Title: Chp1, Calcineurin B homologous protein 1, Rattus norvegicus

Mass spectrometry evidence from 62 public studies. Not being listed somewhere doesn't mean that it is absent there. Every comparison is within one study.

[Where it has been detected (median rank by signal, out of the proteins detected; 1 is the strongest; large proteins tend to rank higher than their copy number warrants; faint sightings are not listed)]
NR8383 macrophages  no. 550 of 1300 (1 study)
PC12 cells  no. 1100 of 3600 (1 study)
cerebellar white matter  no. 1400 of 4900 (1 study)
spinal cord  no. 1500 of 5500 (4 studies, 1200 to 1600)
trigeminal ganglion  no. 1500 of 4800 (1 study)
visual cortex  no. 960 of 1900 (1 study)
kidney  no. 1400 of 4000 (6 studies, 830 to 2000)
NR8383 cells  no. 1400 of 3700 (2 studies, 480 to 2200)
C6 cells  no. 850 of 1300 (1 study)
bone marrow mesenchymal stromal cells  no. 2100 of 7300 (1 study)
brain  no. 1500 of 3400 (6 studies, 1200 to 1800)
lung  no. 2200 of 7600 (2 studies, 1800 to 2600)
spinal dorsal horn  no. 1100 of 1700 (1 study)
cerebellum molecular layer  no. 1900 of 5100 (1 study)
left ventricle  no. 2000 of 5400 (1 study)
cultured neuronal cells  no. 2100 of 6300 (1 study)
right atrium  no. 2100 of 5700 (1 study)
left atrium  no. 2100 of 5600 (1 study)
right ventricle  no. 2100 of 5300 (1 study)
cerebral cortex  no. 1800 of 3900 (1 study)
skeletal muscle  no. 1800 of 3400 (1 study)
cochlea  no. 1400 of 2000 (1 study)
RCS cells  no. 1800 of 3400 (1 study)
neurointermediate lobe of pituitary  no. 2700 of 7400 (2 studies, 2300 to 3100)
lateral septum  no. 2000 of 3800 (1 study)
frontal cortex  no. 2400 of 5800 (2 studies, 1700 to 3200)
hippocampus  no. 2400 of 5200 (6 studies, 1700 to 3200)
cardiomyocytes  no. 2100 of 4000 (3 studies, 2100 to 2800)
heart left ventricle  no. 2000 of 3600 (2 studies, 1900 to 2100)
atrial cardiomyocytes  no. 2300 of 4400 (1 study)
astrocytes  no. 2100 of 3700 (1 study)
heart  no. 2300 of 4400 (7 studies, 920 to 3000)
neocortex  no. 2000 of 3300 (1 study)
liver  no. 2400 of 4600 (3 studies, 2300 to 4100)
nucleus accumbens  no. 2800 of 5900 (2 studies, 2200 to 3400)
prostate  no. 2300 of 3900 (1 study)
heart primordium  no. 3100 of 7200 (1 study)
medial amygdala  no. 2600 of 4500 (1 study)
primitive heart tube  no. 3500 of 7100 (1 study)
INS-1 cells  no. 2900 of 4600 (1 study)
INS-1E cells  no. 4500 of 10000 (1 study)

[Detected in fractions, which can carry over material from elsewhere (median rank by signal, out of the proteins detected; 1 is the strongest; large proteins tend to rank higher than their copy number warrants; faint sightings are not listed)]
brain, synaptic vesicles  no. 670 of 3200 (1 study)
frontal cortex, synaptosomes  no. 1200 of 6700 (1 study)
L6 myoblasts, membranes  no. 1500 of 6200 (1 study)

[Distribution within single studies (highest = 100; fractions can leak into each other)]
skeletal muscle 100, kidney 92, lung 55, testis 19
fractions of INS-1E cells: membranes 100, nucleus 87, whole 69, cytoplasm 25

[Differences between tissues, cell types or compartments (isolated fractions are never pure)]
Rattus norvegicus INS-1E cells | cytoplasm vs total lysate | 3.4× lower (n=3)
Rattus norvegicus | kidney vs lung | 4.3× higher (n=8, technical repeats)
Rattus norvegicus | liver vs brain | 4× lower (n=8, technical repeats)
Rattus norvegicus | lung vs kidney | 1.8× lower (n=4)
Rattus norvegicus | testis vs kidney | 4.5× lower (n=4)